Bos taurus COX2 – Cytochrome c oxidase subunit 2

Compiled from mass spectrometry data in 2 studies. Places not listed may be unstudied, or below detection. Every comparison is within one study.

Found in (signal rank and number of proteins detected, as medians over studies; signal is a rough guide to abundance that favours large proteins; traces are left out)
* blastocyst	rank 460 of 2300 (1 study)
* MDBK cells (Bos taurus with Caprine alphaherpesvirus 1)	rank 850 of 3100 (1 study)
* MDBK cells	rank 870 of 3100 (1 study)